thiI tRNA sulfurtransferase, Pseudomonas aeruginosa

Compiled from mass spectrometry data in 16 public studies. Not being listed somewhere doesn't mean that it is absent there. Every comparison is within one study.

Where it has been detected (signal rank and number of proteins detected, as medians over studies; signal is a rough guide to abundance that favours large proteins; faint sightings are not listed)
- cultured cells (Pseudomonas aeruginosa with Pseudomonas phage phiKZ) [rank 610 of 3000 (2 studies, 480 to 750)]
- cultured cells (Pseudomonas aeruginosa with Pseudomonas phage WCHPA-P1) [rank 730 of 3400 (1 study)]
- cultured cells [rank 1400 of 2800 (12 studies, middle half 980 to 1800)]
- intracellular in epithelial cells (Pseudomonas aeruginosa with Homo sapiens) [rank 2200 of 4200 (1 study)]

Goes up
- 10 µM calprotectin vs untreated — Pseudomonas aeruginosa PA14 cells grown in metal-replete chemically defined medium — 1.6x (n=5)
- nutrient-replete growth vs 48 h nitrogen starvation — Pseudomonas aeruginosa UCBPP-PA14 cells in MOPS minimal medium — 2.3x (n=4)

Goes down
- 10 h vs 1 h of growth — Pseudomonas aeruginosa PA14 liquid cultures — 1.5x (n=4)